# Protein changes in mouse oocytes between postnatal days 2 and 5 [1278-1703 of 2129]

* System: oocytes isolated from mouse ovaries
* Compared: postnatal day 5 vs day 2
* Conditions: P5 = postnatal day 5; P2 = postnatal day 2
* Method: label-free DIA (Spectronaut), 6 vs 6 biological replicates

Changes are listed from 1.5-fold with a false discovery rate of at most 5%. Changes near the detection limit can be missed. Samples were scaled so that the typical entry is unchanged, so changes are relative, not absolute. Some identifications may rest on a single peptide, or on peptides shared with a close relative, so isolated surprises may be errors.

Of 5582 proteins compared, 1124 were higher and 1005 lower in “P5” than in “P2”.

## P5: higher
* Ube2g1 (Ubiquitin-conjugating enzyme E2 G1) — 2.4x
* Sumf1 (Formylglycine-generating enzyme) — 2.4x
* Slc7a6os (Probable RNA polymerase II nuclear localization protein SLC7A6OS) — 2.4x
* Ttc9c (Tetratricopeptide repeat protein 9C) — 2.4x
* Paox (Peroxisomal N(1)-acetyl-spermine/spermidine oxidase) — 2.4x
* Lpin2 (Phosphatidate phosphatase LPIN2) — 2.4x
* Fbxw11 (F-box/WD repeat-containing protein 11) — 2.4x
* P4hb (Protein disulfide-isomerase) — 2.4x
* Amfr (E3 ubiquitin-protein ligase AMFR) — 2.4x
* Utp11 (Probable U3 small nucleolar RNA-associated protein 11) — 2.4x
* Ppp2r5d (Serine/threonine-protein phosphatase 2A 56 kDa regulatory subunit) — 2.4x
* Fbxo30 (F-box only protein 30) — 2.4x
* FAM120A (Constitutive coactivator of PPAR-gamma-like protein 1) — 2.4x
* Gnb1 (Guanine nucleotide-binding protein G(I)/G(S)/G(T) subunit beta-1) — 2.4x
* Rmnd5a (E3 ubiquitin-protein ligase RMND5A) — 2.4x
* Rps6ka1 (Ribosomal protein S6 kinase alpha-1) — 2.4x
* Tbcb (Tubulin-folding cofactor B) — 2.4x
* Tuba8 (Tubulin alpha-8 chain) — 2.4x
* Tdrd5 (Tudor domain-containing protein 5) — 2.4x
* Cpeb3 (Cytoplasmic polyadenylation element-binding protein 3) — 2.4x
* Map7 (Ensconsin) — 2.4x
* Glmn (Glomulin) — 2.4x
* Pex6 (Peroxisomal ATPase PEX6) — 2.4x
* Apaf1 (Apoptotic protease-activating factor 1) — 2.4x
* Stambp (STAM-binding protein) — 2.4x
* Gamt (Guanidinoacetate N-methyltransferase) — 2.4x
* Alg10b (Dol-P-Glc:Glc(2)Man(9)GlcNAc(2)-PP-Dol alpha-1,2-glucosyltransferase) — 2.4x
* Clcc1 (Chloride channel CLIC-like protein 1) — 2.4x
* Ranbp9 (Ran-binding protein 9) — 2.4x
* Dppa3 (Developmental pluripotency-associated protein 3) — 2.4x
* Fam117b (Protein FAM117B) — 2.4x
* Gpx1 (Glutathione peroxidase 1) — 2.4x
* Fscn1 (Fascin) — 2.4x
* Rnf34 (E3 ubiquitin-protein ligase RNF34) — 2.4x
* Pdia4 (Protein disulfide-isomerase A4) — 2.3x
* Tpmt (Thiopurine S-methyltransferase) — 2.3x
* Psap (Prosaposin) — 2.3x
* Pebp1 (Phosphatidylethanolamine-binding protein 1) — 2.3x
* Trps1 (Zinc finger transcription factor Trps1) — 2.3x
* Lsm12 (Protein LSM12) — 2.3x
* Strn4 (Striatin-4) — 2.3x
* Camsap1 (Calmodulin-regulated spectrin-associated protein 1) — 2.3x
* Ccnd3 (G1/S-specific cyclin-D3) — 2.3x
* Atad1 (Outer mitochondrial transmembrane helix translocase) — 2.3x
* Glrx5 (Glutaredoxin-related protein 5, mitochondrial) — 2.3x
* Nherf1 (Na(+)/H(+) exchange regulatory cofactor NHE-RF1) — 2.3x
* Prkcd (Protein kinase C delta type) — 2.3x
* Esrp1 (Epithelial splicing regulatory protein 1) — 2.3x
* Dcaf11 (DDB1- and CUL4-associated factor 11) — 2.3x
* Dst (Dystonin) — 2.3x
* Ehd4 (EH domain-containing protein 4) — 2.3x
* Glt8d1 (Glycosyltransferase 8 domain-containing protein 1) — 2.3x
* Nlrp4c (NACHT, LRR and PYD domains-containing protein 4C) — 2.3x
* Cyb5a (Cytochrome b5) — 2.3x
* Dnaaf5 (Dynein axonemal assembly factor 5) — 2.3x
* Rab7a (Ras-related protein Rab-7a) — 2.3x
* Micu2 (Calcium uptake protein 2, mitochondrial) — 2.3x
* Snap29 (Synaptosomal-associated protein 29) — 2.3x
* Abcb9 (ABC-type oligopeptide transporter ABCB9) — 2.3x
* Clip1 (CAP-Gly domain-containing linker protein 1) — 2.3x
* Tubb4b (Tubulin beta-4B chain) — 2.3x
* Anks1b (Ankyrin repeat and sterile alpha motif domain-containing protein 1B) — 2.3x
* Tmem143 (Transmembrane protein 143) — 2.3x
* Dhrs13 (Dehydrogenase/reductase SDR family member 13) — 2.3x
* Lrr1 (Leucine-rich repeat protein 1) — 2.3x
* Maea (E3 ubiquitin-protein transferase MAEA) — 2.3x
* Bub1 (Mitotic checkpoint serine/threonine-protein kinase BUB1) — 2.3x
* Aven (Cell death regulator Aven) — 2.3x
* Rras2 (Ras-related protein R-Ras2) — 2.3x
* Rdh11 (Retinol dehydrogenase 11) — 2.3x
* Ube2k (Ubiquitin-conjugating enzyme E2 K) — 2.2x
* St7 (Suppressor of tumorigenicity 7 protein) — 2.2x
* Tcn2 (Transcobalamin-2) — 2.2x
* Iqcf3 (IQ domain-containing protein F3) — 2.2x
* Nrbf2 (Nuclear receptor-binding factor 2) — 2.2x
* Gnai2 (Guanine nucleotide-binding protein G(i) subunit alpha-2) — 2.2x
* 2210010C04Rik (RIKEN cDNA 2210010C04 gene) — 2.2x
* Abhd6 (Monoacylglycerol lipase ABHD6) — 2.2x
* Tnfaip8 (Tumor necrosis factor alpha-induced protein 8) — 2.2x
* 0610012G03Rik (RIKEN cDNA 0610012G03 gene) — 2.2x
* Gid8 (Glucose-induced degradation protein 8 homolog) — 2.2x
* Mtmr7 (Phosphatidylinositol-3-phosphate phosphatase MTMR7) — 2.2x
* Rest (RE1-silencing transcription factor) — 2.2x
* Skic2 (Superkiller complex protein 2) — 2.2x
* Rnf114 (E3 ubiquitin-protein ligase RNF114) — 2.2x
* Azi2 (5-azacytidine-induced protein 2) — 2.2x
* Tfrc (Transferrin receptor protein 1) — 2.2x
* Zfyve21 (Zinc finger FYVE domain-containing protein 21) — 2.2x
* Amacr (Alpha-methylacyl-CoA racemase) — 2.2x
* Dock1 (Dedicator of cytokinesis protein 1) — 2.2x
* Timm17a (Mitochondrial import inner membrane translocase subunit Tim17-A) — 2.2x
* Mospd2 (Motile sperm domain-containing protein 2) — 2.2x
* Irgq (Immunity-related GTPase family Q protein) — 2.2x
* Tigar (Fructose-2,6-bisphosphatase TIGAR) — 2.2x
* Myh9 (Myosin-9) — 2.2x
* Txndc15 (Thioredoxin domain-containing protein 15) — 2.2x
* Plin3 (Perilipin-3) — 2.2x
* Tex264 (Testis-expressed protein 264 homolog) — 2.2x
* Ralgapa2 (Ral GTPase-activating protein subunit alpha-2) — 2.2x
* Ube2o ((E3-independent) E2 ubiquitin-conjugating enzyme UBE2O) — 2.2x
* Tbpl2 (TATA box-binding protein-like 2) — 2.2x
* Sec11c (Signal peptidase complex catalytic subunit SEC11C) — 2.2x
* Lsm14b (Protein LSM14 homolog B) — 2.2x
* Ddx19a (ATP-dependent RNA helicase DDX19A) — 2.2x
* Smpd1 (Sphingomyelin phosphodiesterase) — 2.2x
* Cyhr1 (Cysteine and histidine-rich protein 1) — 2.2x
* Chek1 (Serine/threonine-protein kinase Chk1) — 2.2x
* Ppm1f (Protein phosphatase 1F) — 2.2x
* Irf3 (Interferon regulatory factor 3) — 2.1x
* Cnnm3 (Metal transporter CNNM3) — 2.1x
* Taf7 (Transcription initiation factor TFIID subunit 7) — 2.1x
* Edc4 (Enhancer of mRNA-decapping protein 4) — 2.1x
* Map3k4 (Mitogen-activated protein kinase kinase kinase 4) — 2.1x
* Ammecr1 (Nuclear protein AMMECR1) — 2.1x
* Chaf1a (Chromatin assembly factor 1 subunit A) — 2.1x
* Rif1 (Telomere-associated protein RIF1) — 2.1x
* Mkln1 (Muskelin) — 2.1x
* Otud4 (OTU domain-containing protein 4) — 2.1x
* Ptgfrn (Prostaglandin F2 receptor negative regulator) — 2.1x
* Sqstm1 (Sequestosome-1) — 2.1x
* Pex3 (Peroxisomal biogenesis factor 3) — 2.1x
* Ppp2r5c (Serine/threonine-protein phosphatase 2A 56 kDa regulatory subunit gamma isoform) — 2.1x
* Idh1 (Isocitrate dehydrogenase [NADP] cytoplasmic) — 2.1x
* Mycbp2 (RCR-type E3 ubiquitin transferase) — 2.1x
* Rcc2 (Protein RCC2) — 2.1x
* Ppp4r1 (Serine/threonine-protein phosphatase 4 regulatory subunit 1) — 2.1x
* Haus8 (HAUS augmin-like complex subunit 8) — 2.1x
* Chaf1b (Chromatin assembly factor 1 subunit B) — 2.1x
* Ckm (Creatine kinase M-type) — 2.1x
* Ppfibp1 (Liprin-beta-1) — 2.1x
* Mgat4a (Alpha-1,3-mannosyl-glycoprotein 4-beta-N-acetylglucosaminyltransferase A) — 2.1x
* Otulin (Ubiquitin thioesterase otulin) — 2.1x
* Tbc1d7 (TBC1 domain family member 7) — 2.1x
* Ubr3 (E3 ubiquitin-protein ligase UBR3) — 2.1x
* Srm (Spermidine synthase) — 2.1x
* Trip12 (E3 ubiquitin-protein ligase TRIP12) — 2.1x
* Akap11 (A kinase (PRKA) anchor protein 11) — 2.1x
* Noto (Homeobox protein notochord) — 2.1x
* Inpp5f (Phosphatidylinositide phosphatase SAC2) — 2.1x
* Dcaf10 (DDB1- and CUL4-associated factor 10) — 2.1x
* Ywhaq (14-3-3 protein theta) — 2.1x
* Fam193a (Protein FAM193A) — 2.1x
* Fam98a (Protein FAM98A) — 2x
* Ap1ar (AP1AR) — 2x
* Osbpl10 (Oxysterol-binding protein-related protein 10) — 2x
* Ksr1 (Kinase suppressor of Ras 1) — 2x
* Fbxl19 (F-box/LRR-repeat protein 19) — 2x
* Ppm1h (Protein phosphatase 1H) — 2x
* Pitrm1 (Presequence protease, mitochondrial) — 2x
* Iap (IgE-binding protein) — 2x
* Kcmf1 (E3 ubiquitin-protein ligase KCMF1) — 2x
* Kif2a (Kinesin-like protein KIF2A) — 2x
* Pikfyve (1-phosphatidylinositol 3-phosphate 5-kinase) — 2x
* Kpna2 (Importin subunit alpha-1) — 2x
* Ubr4 (E3 ubiquitin-protein ligase UBR4) — 2x
* Rab4b (Ras-related protein Rab-4B) — 2x
* Epn1 (Epsin-1) — 2x
* Ywhab (14-3-3 protein beta/alpha) — 2x
* Dcaf8 (DDB1- and CUL4-associated factor 8) — 2x
* Ptprj (Receptor-type tyrosine-protein phosphatase eta) — 2x
* Rabac1 (Prenylated Rab acceptor protein 1) — 2x
* Lpcat1 (Lysophosphatidylcholine acyltransferase 1) — 2x
* Bin2 (Bridging integrator 2) — 2x
* Cd151 (CD151 antigen) — 2x
* Vps13a (Intermembrane lipid transfer protein VPS13A) — 2x
* Psmf1 (Proteasome inhibitor PI31 subunit) — 2x
* Edem2 (ER degradation-enhancing alpha-mannosidase-like protein 2) — 2x
* Olfr1122 (Olfactory receptor) — 2x
* Ak4 (Adenylate kinase 4, mitochondrial) — 2x
* Lgalsl (Galectin-related protein) — 2x
* Kpnb1 (Importin subunit beta-1) — 2x
* Kif5b (Kinesin-1 heavy chain) — 2x
* Adprh (ADP-ribosylhydrolase ARH1) — 2x
* Ttk (Dual specificity protein kinase TTK) — 2x
* Rabl6 (Rab-like protein 6) — 2x
* Cltc (Clathrin heavy chain 1) — 2x
* Dzip3 (E3 ubiquitin-protein ligase DZIP3) — 2x
* Gdpd1 (Lysophospholipase D GDPD1) — 2x
* Rnf181 (E3 ubiquitin-protein ligase RNF181) — 2x
* Tom1l2 (TOM1-like protein 2) — 2x
* Hgh1 (Protein HGH1 homolog) — 2x
* Zup1 (Zinc finger-containing ubiquitin peptidase 1) — 2x
* Iqsec1 (IQ motif and SEC7 domain-containing protein 1) — 2x
* Ccdc7a (Coiled-coil domain-containing protein 7A) — 2x
* Arhgef1 (Rho guanine nucleotide exchange factor 1) — 2x
* Igbp1 (Immunoglobulin-binding protein 1) — 2x
* Focad (Focadhesin) — 2x
* Apeh (Acylamino-acid-releasing enzyme) — 2x
* Hsp90ab1 (Heat shock protein HSP 90-beta) — 1.9x
* Akap1 (A-kinase anchor protein 1, mitochondrial) — 1.9x
* Wnk1 (Serine/threonine-protein kinase WNK1) — 1.9x
* Vipas39 (Spermatogenesis-defective protein 39 homolog) — 1.9x
* Aldh9a1 (4-trimethylaminobutyraldehyde dehydrogenase) — 1.9x
* Cdipt (CDP-diacylglycerol--inositol 3-phosphatidyltransferase) — 1.9x
* Snap23 (Synaptosomal-associated protein 23) — 1.9x
* Mapk8 (Stress-activated protein kinase JNK) — 1.9x
* Tmem70 (Transmembrane protein 70, mitochondrial) — 1.9x
* Kctd3 (BTB/POZ domain-containing protein KCTD3) — 1.9x
* Nbeal1 (Neurobeachin-like 1) — 1.9x
* Eif4h (Eukaryotic translation initiation factor 4H) — 1.9x
* Herc2 (E3 ubiquitin-protein ligase HERC2) — 1.9x
* Pard3 (Partitioning defective 3 homolog) — 1.9x
* Tprg1l (Tumor protein p63-regulated gene 1-like protein) — 1.9x
* Csad (Cysteine sulfinic acid decarboxylase) — 1.9x
* G3bp2 (Ras GTPase-activating protein-binding protein 2) — 1.9x
* Larp4 (La-related protein 4) — 1.9x
* Myl6 (Myosin light polypeptide 6) — 1.9x
* Nck1 (SH2/SH3 adapter protein Nck1) — 1.9x
* Txn (Thioredoxin) — 1.9x
* Rps27a (Ubiquitin-ribosomal protein eS31 fusion protein) — 1.9x
* Stx5 (Syntaxin-5) — 1.9x
* Aip (AH receptor-interacting protein) — 1.9x
* Hpcal1 (Hippocalcin-like protein 1) — 1.9x

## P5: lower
* Luc7l3 (Luc7-like protein 3) — 1.8x
* Utp6 (U3 small nucleolar RNA-associated protein 6 homolog) — 1.8x
* Nubpl (Iron-sulfur cluster transfer protein NUBPL) — 1.8x
* Mmut (Methylmalonyl-CoA mutase, mitochondrial) — 1.8x
* Nagk (N-acetyl-D-glucosamine kinase) — 1.8x
* Arhgap1 (Rho GTPase-activating protein 1) — 1.8x
* Hnrnpl (Heterogeneous nuclear ribonucleoprotein L) — 1.8x
* Hnrnph2 (Heterogeneous nuclear ribonucleoprotein H2) — 1.8x
* Amdhd2 (N-acetylglucosamine-6-phosphate deacetylase) — 1.8x
* Mrpl51 (Large ribosomal subunit protein mL51) — 1.8x
* Pkn1 (Serine/threonine-protein kinase N1) — 1.8x
* Thrap3 (Thyroid hormone receptor-associated protein 3) — 1.8x
* Atad3a (ATPase family AAA domain-containing protein 3A) — 1.8x
* Ppil1 (Peptidyl-prolyl cis-trans isomerase-like 1) — 1.8x
* Pmpca (Mitochondrial-processing peptidase subunit alpha) — 1.8x
* Snrpd3 (Small nuclear ribonucleoprotein Sm D3) — 1.8x
* Nudt21 (Cleavage and polyadenylation specificity factor subunit 5) — 1.8x
* Ctbp1 (C-terminal-binding protein 1) — 1.8x
* Wdr11 (WD repeat-containing protein 11) — 1.8x
* Pno1 (RNA-binding protein PNO1) — 1.8x
* Eny2 (Transcription and mRNA export factor ENY2) — 1.8x
* Atic (Bifunctional purine biosynthesis protein ATIC) — 1.8x
* Lars1 (Leucine--tRNA ligase, cytoplasmic) — 1.8x
* Srp72 (Signal recognition particle subunit SRP72) — 1.8x
* Smn1 (Survival motor neuron protein) — 1.8x
* Ubap1 (Ubiquitin-associated protein 1) — 1.8x
* Yrdc (Threonylcarbamoyl-AMP synthase) — 1.8x
* Heatr5a (HEAT repeat-containing protein 5A) — 1.8x
* Cetn2 (Centrin-2) — 1.8x
* Mob2 (MOB kinase activator 2) — 1.8x
* Myef2 (Myelin expression factor 2) — 1.8x
* Prdx4 (Peroxiredoxin-4) — 1.8x
* Fam136a (Protein FAM136A) — 1.8x
* Lipt2 (Octanoyl-[acyl-carrier-protein]:protein N-octanoyltransferase LIPT2, mitochondrial) — 1.8x
* Mrps28 (Small ribosomal subunit protein bS1m) — 1.8x
* Dmap1 (DNA methyltransferase 1-associated protein 1) — 1.8x
* Snrpa (U1 small nuclear ribonucleoprotein A) — 1.8x
* Rps10 (Small ribosomal subunit protein eS10) — 1.8x
* Necap1 (Adaptin ear-binding coat-associated protein 1) — 1.8x
* Kif3a (Kinesin-like protein KIF3A) — 1.8x
* Naxe (NAD(P)H-hydrate epimerase) — 1.8x
* Nup35 (Nucleoporin NUP35) — 1.8x
* Plrg1 (Pleiotropic regulator 1) — 1.8x
* Cars2 (Probable cysteine--tRNA ligase, mitochondrial) — 1.8x
* Supv3l1 (ATP-dependent RNA helicase SUPV3L1, mitochondrial) — 1.8x
* Rfc1 (Replication factor C subunit 1) — 1.8x
* Rbmx (RNA-binding motif protein, X chromosome) — 1.8x
* Seh1l (Nucleoporin SEH1) — 1.8x
* Afg3l1 (Mitochondrial inner membrane m-AAA protease component AFG3L1) — 1.8x
* Cdc5l (Cell division cycle 5-like protein) — 1.8x
* Anp32a (Acidic leucine-rich nuclear phosphoprotein 32 family member A) — 1.8x
* Tra2a (Transformer-2 protein homolog alpha) — 1.8x
* Luc7l (Putative RNA-binding protein Luc7-like 1) — 1.8x
* Ccdc91 (Coiled-coil domain-containing protein 91) — 1.8x
* Psmg3 (Proteasome assembly chaperone 3) — 1.8x
* Prdx6 (Peroxiredoxin-6) — 1.8x
* Snrpf (Small nuclear ribonucleoprotein F) — 1.8x
* Pmpcb (Mitochondrial-processing peptidase subunit beta) — 1.8x
* Vps36 (Vacuolar protein-sorting-associated protein 36) — 1.8x
* Hnrnpc (Heterogeneous nuclear ribonucleoproteins C1/C2) — 1.8x
* Dhx16 (RNA helicase) — 1.8x
* Stx6 (Syntaxin-6) — 1.8x
* Nfu1 (NFU1 iron-sulfur cluster scaffold homolog, mitochondrial) — 1.8x
* Pcmt1 (Protein-L-isoaspartate O-methyltransferase) — 1.8x
* Ppwd1 (Peptidylprolyl isomerase domain and WD repeat-containing protein 1) — 1.8x
* Rngtt (mRNA-capping enzyme) — 1.8x
* Wdr36 (WD repeat domain 36) — 1.8x
* Hif1an (Hypoxia-inducible factor 1-alpha inhibitor) — 1.8x
* Trnt1 (CCA tRNA nucleotidyltransferase 1, mitochondrial) — 1.8x
* Mettl26 (Methyltransferase-like 26) — 1.8x
* Wdr77 (Methylosome protein WDR77) — 1.8x
* Stmn1 (Stathmin) — 1.8x
* Herc4 (Probable E3 ubiquitin-protein ligase HERC4) — 1.8x
* Nup205 (Nucleoporin 205) — 1.8x
* Dpp3 (Dipeptidyl peptidase 3) — 1.8x
* Rab8b (Ras-related protein Rab-8B) — 1.8x
* Cog5 (Conserved oligomeric Golgi complex subunit 5) — 1.8x
* Map7d2 (MAP7 domain-containing protein 2) — 1.8x
* Kifbp (KIF-binding protein) — 1.8x
* Nup43 (Nucleoporin Nup43) — 1.8x
* Nup37 (Nucleoporin Nup37) — 1.7x
* Rbm28 (RNA-binding protein 28) — 1.7x
* Emc2 (ER membrane protein complex subunit 2) — 1.7x
* Ntpcr (Cancer-related nucleoside-triphosphatase homolog) — 1.7x
* Cmc2 (COX assembly mitochondrial protein 2 homolog) — 1.7x
* Igf1r (Insulin-like growth factor 1 receptor) — 1.7x
* Chid1 (Chitinase domain-containing protein 1) — 1.7x
* Rrp12 (RRP12-like protein) — 1.7x
* Mark1 (Serine/threonine-protein kinase MARK1) — 1.7x
* Snrnp70 (U1 small nuclear ribonucleoprotein 70 kDa) — 1.7x
* Tbcc (Tubulin-specific chaperone C) — 1.7x
* Fkbp6 (Inactive peptidyl-prolyl cis-trans isomerase FKBP6) — 1.7x
* Nop2 (Probable 28S rRNA (cytosine-C(5))-methyltransferase) — 1.7x
* Rbm17 (Splicing factor 45) — 1.7x
* Acads (Short-chain specific acyl-CoA dehydrogenase, mitochondrial) — 1.7x
* Dhx9 (RNA helicase) — 1.7x
* Utp4 (U3 small nucleolar RNA-associated protein 4 homolog) — 1.7x
* Chchd1 (Small ribosomal subunit protein mS37) — 1.7x
* Atp1b3 (Sodium/potassium-transporting ATPase subunit beta-3) — 1.7x
* Snrpd2 (Small nuclear ribonucleoprotein Sm D2) — 1.7x
* Srp68 (Signal recognition particle subunit SRP68) — 1.7x
* Mtr (Methionine synthase) — 1.7x
* Oxa1l (Mitochondrial inner membrane protein OXA1L) — 1.7x
* Mesd (LRP chaperone MESD) — 1.7x
* Snx1 (Sorting nexin-1) — 1.7x
* Snrpb/Snrpn (Small nuclear ribonucleoprotein-associated protein B) — 1.7x
* Swap70 (Switch-associated protein 70) — 1.7x
* Wdr81 (WD repeat-containing protein 81) — 1.7x
* Gemin6 (Gem-associated protein 6) — 1.7x
* Snrpb2 (U2 small nuclear ribonucleoprotein B'') — 1.7x
* Cept1 (Choline/ethanolaminephosphotransferase 1) — 1.7x
* Lamtor2 (Ragulator complex protein LAMTOR2) — 1.7x
* Elac2 (Zinc phosphodiesterase ELAC protein 2) — 1.7x
* Pnn (Pinin) — 1.7x
* Nfatc2ip (NFATC2-interacting protein) — 1.7x
* Parp1 (Poly [ADP-ribose] polymerase) — 1.7x
* Xrcc6 (X-ray repair cross-complementing protein 6) — 1.7x
* Vta1 (Vacuolar protein sorting-associated protein VTA1 homolog) — 1.7x
* Ldha (L-lactate dehydrogenase A chain) — 1.7x
* Mrpl24 (Large ribosomal subunit protein uL24m) — 1.7x
* Eif1b (Eukaryotic translation initiation factor 1b) — 1.7x
* Eif4a3 (Eukaryotic initiation factor 4A-III) — 1.7x
* Hdgfl2 (Hepatoma-derived growth factor-related protein 2) — 1.7x
* Nme1 (Nucleoside diphosphate kinase A) — 1.7x
* Mios (GATOR2 complex protein MIOS) — 1.7x
* Phf8 (Histone lysine demethylase PHF8) — 1.7x
* Gstm2 (Glutathione S-transferase Mu 2) — 1.7x
* Ncl (Nucleolin) — 1.7x
* Nup62 (Nuclear pore glycoprotein p62) — 1.7x
* 5730455P16Rik (Protein Njmu-R1) — 1.7x
* Nsun2 (RNA cytosine C(5)-methyltransferase NSUN2) — 1.7x
* IntS13 (Integrator complex subunit 13) — 1.7x
* Sf3b5 (Splicing factor 3B subunit 5) — 1.7x
* Sucla2 (Succinate--CoA ligase [ADP-forming] subunit beta, mitochondrial) — 1.7x
* Rnf115 (E3 ubiquitin-protein ligase RNF115) — 1.7x
* Rpa3 (Replication protein A 14 kDa subunit) — 1.7x
* Cpsf6 (Cleavage and polyadenylation specificity factor subunit 6) — 1.7x
* Tefm (Transcription elongation factor, mitochondrial) — 1.7x
* Tars1 (Threonine--tRNA ligase 1, cytoplasmic) — 1.7x
* Tma7 (Translation machinery-associated protein 7) — 1.7x
* Ccnb1 (G2/mitotic-specific cyclin-B1) — 1.7x
* Rbmxl1 (RNA binding motif protein, X-linked-like-1) — 1.7x
* Farsb (Phenylalanine--tRNA ligase beta subunit) — 1.7x
* Uchl5 (Ubiquitin carboxyl-terminal hydrolase isozyme L5) — 1.7x
* Mcat (Malonyl-CoA-acyl carrier protein transacylase, mitochondrial) — 1.7x
* Tsr1 (Pre-rRNA-processing protein TSR1 homolog) — 1.7x
* Ddx21 (Nucleolar RNA helicase 2) — 1.7x
* Atp5po (ATP synthase peripheral stalk subunit OSCP, mitochondrial) — 1.7x
* Pole3 (DNA polymerase epsilon subunit 3) — 1.7x
* Recql (ATP-dependent DNA helicase Q1) — 1.7x
* Hadhb (Trifunctional enzyme subunit beta, mitochondrial) — 1.7x
* Prmt5 (Protein arginine N-methyltransferase 5) — 1.7x
* Timm8a2 (Putative mitochondrial import inner membrane translocase subunit Tim8 A-B) — 1.7x
* Srsf11 (Serine and arginine-rich-splicing factor 11) — 1.7x
* Cstf1 (Cleavage stimulation factor subunit 1) — 1.7x
* Coa7 (Cytochrome c oxidase assembly factor 7) — 1.7x
* Trim25 (E3 ubiquitin/ISG15 ligase TRIM25) — 1.7x
* Dpm3 (Dolichol-phosphate mannosyltransferase subunit 3) — 1.7x
* Akt2 (RAC-beta serine/threonine-protein kinase) — 1.7x
* Polr2e (DNA-directed RNA polymerases I, II, and III subunit RPABC1) — 1.7x
* Dnaja3 (DnaJ homolog subfamily A member 3, mitochondrial) — 1.7x
* Kif1a (Kinesin-like protein KIF1A) — 1.7x
* Srsf10 (Serine/arginine-rich splicing factor 10) — 1.7x
* Clpp (ATP-dependent Clp protease proteolytic subunit, mitochondrial) — 1.7x
* Ubqln4 (Ubiquilin-4) — 1.7x
* Pigk (GPI-anchor transamidase) — 1.7x
* Sod1 (Superoxide dismutase [Cu-Zn]) — 1.7x
* Tufm (Elongation factor Tu, mitochondrial) — 1.7x
* Pin4 (Peptidyl-prolyl cis-trans isomerase NIMA-interacting 4) — 1.7x
* Emc1 (ER membrane protein complex subunit 1) — 1.7x
* Kars1 (Lysine--tRNA ligase) — 1.7x
* Arfgap3 (ADP-ribosylation factor GTPase-activating protein 3) — 1.7x
* Bsdc1 (BSD domain-containing protein 1) — 1.7x
* Adck1 (AarF domain-containing protein kinase 1) — 1.7x
* Pabpn1 (Polyadenylate-binding protein 2) — 1.7x
* Nup160 (Nuclear pore complex protein Nup160) — 1.7x
* Armc10 (Armadillo repeat-containing protein 10) — 1.7x
* Ilf2 (Interleukin enhancer-binding factor 2) — 1.7x
* Slc25a51 (Mitochondrial nicotinamide adenine dinucleotide transporter SLC25A51) — 1.7x
* Sf3b3 (Splicing factor 3B subunit 3) — 1.7x
* Thnsl1 (Threonine synthase-like 1) — 1.7x
* Ndufaf7 (Protein arginine methyltransferase NDUFAF7, mitochondrial) — 1.7x
* Mrps14 (Small ribosomal subunit protein uS14m) — 1.7x
* Cryz (Quinone oxidoreductase) — 1.7x
* Lyrm4 (LYR motif-containing protein 4) — 1.7x
* Mocs3 (Adenylyltransferase and sulfurtransferase MOCS3) — 1.7x
* Armc6 (Armadillo repeat-containing protein 6) — 1.7x
* Vps45 (Vacuolar protein sorting-associated protein 45) — 1.7x
* Rpa2 (Replication protein A 32 kDa subunit) — 1.7x
* Foxred1 (FAD-dependent oxidoreductase domain-containing protein 1) — 1.6x
* Xpnpep1 (Xaa-Pro aminopeptidase 1) — 1.6x
* Cycs (Cytochrome c, somatic) — 1.6x
* Ptgr2 (Prostaglandin reductase 2) — 1.6x
* Acot9 (Acyl-coenzyme A thioesterase 9, mitochondrial) — 1.6x
* Hdac6 (Protein deacetylase HDAC6) — 1.6x
* Nelfe (Negative elongation factor E) — 1.6x
* Ascc2 (Activating signal cointegrator 1 complex subunit 2) — 1.6x
* Ube2n (Ubiquitin-conjugating enzyme E2 N) — 1.6x
* Safb (Scaffold attachment factor B1) — 1.6x
* Acaca (Acetyl-CoA carboxylase 1) — 1.6x
* Nipsnap1 (Protein NipSnap homolog 1) — 1.6x
* Tra2b (Transformer-2 protein homolog beta) — 1.6x
* Polr1c (DNA-directed RNA polymerases I and III subunit RPAC1) — 1.6x
* Tsfm (Elongation factor Ts, mitochondrial) — 1.6x
* Rpa1 (Replication protein A 70 kDa DNA-binding subunit) — 1.6x
* Tomm70 (Mitochondrial import receptor subunit TOM70) — 1.6x
* Dock6 (Dedicator of cytokinesis protein 6) — 1.6x
* Trafd1 (TRAF-type zinc finger domain-containing protein 1) — 1.6x
* Psmd4 (26S proteasome non-ATPase regulatory subunit 4) — 1.6x
* Ilkap (Integrin-linked kinase-associated serine/threonine phosphatase 2C) — 1.6x
* Cpne1 (Copine-1) — 1.6x
* Xrcc1 (DNA repair protein XRCC1) — 1.6x
* Rfc4 (Replication factor C subunit 4) — 1.6x